Caenorhabditis elegans Transcription factor BTF3 homolog (icd-1)

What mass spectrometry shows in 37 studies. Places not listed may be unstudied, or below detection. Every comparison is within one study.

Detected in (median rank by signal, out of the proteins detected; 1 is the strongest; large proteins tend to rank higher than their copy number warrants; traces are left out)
gonad; rank 78 of 2500 (1 study)
gravid adult; rank 98 of 3400 (1 study)
whole organism; rank 120 of 3800 (7 studies, 29 to 750)
whole body; rank 150 of 4900 (10 studies, middle half 130 to 200)
embryo; rank 110 of 1900 (1 study)
L4 larva; rank 210 of 3800 (2 studies, 110 to 300)
adult worm; rank 160 of 2100 (1 study)
germline; rank 100 of 720 (1 study)
intestine; rank 200 of 2100 (1 study)
larva; rank 260 of 3300 (1 study)
whole animal; rank 300 of 4300 (5 studies, 56 to 430)
young adult; rank 270 of 3000 (4 studies, 180 to 370)
dauer larva; rank 310 of 3100 (1 study)
whole worm; rank 220 of 1400 (1 study)

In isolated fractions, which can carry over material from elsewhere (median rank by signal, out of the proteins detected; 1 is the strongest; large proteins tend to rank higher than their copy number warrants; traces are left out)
whole animal, polysomes; rank 73 of 2900 (1 study)
whole-animal lysate, soluble fraction; rank 220 of 4000 (1 study)
L4 larva, mitochondria; rank 340 of 5900 (1 study)
larva, soluble fraction; rank 220 of 790 (1 study)
whole animal, insoluble fraction; rank 660 of 3900 (1 study)

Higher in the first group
whole adult C. elegans worms | day 5 vs day 1 of adulthood, wild type | 1.7× (n=4)

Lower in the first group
single whole adult Caenorhabditis elegans worms | adult day 10 vs adult day 1 | 1.6× (n=10)
insoluble protein aggregates from Caenorhabditis elegans | day 6 vs day 0, wild type | 2.2× (n=3)
whole adult Caenorhabditis elegans worms fed E. coli HT115 | adult day 12 vs adult day 2, both control RNAi | 1.8× (n=5)
whole day 5 adult Caenorhabditis elegans worms | rpn-6 RNAi vs empty vector RNAi | 2.1× (n=3)

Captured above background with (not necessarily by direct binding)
anti-GFP immunoprecipitates from extracts of Caenorhabditis elegans embryos | TEBP-2::GFP IP vs untagged N2 IP | 2.1× (n=4, technical repeats)

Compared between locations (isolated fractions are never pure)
Caenorhabditis elegans | gonad vs intestine, single-worm tissue | 2.6× higher (n=6)
Caenorhabditis elegans | gonad vs intestine, tissue pooled from five worms | 1.8× higher (n=4)
Caenorhabditis elegans | gonad vs intestine | 3.6× higher (n=3)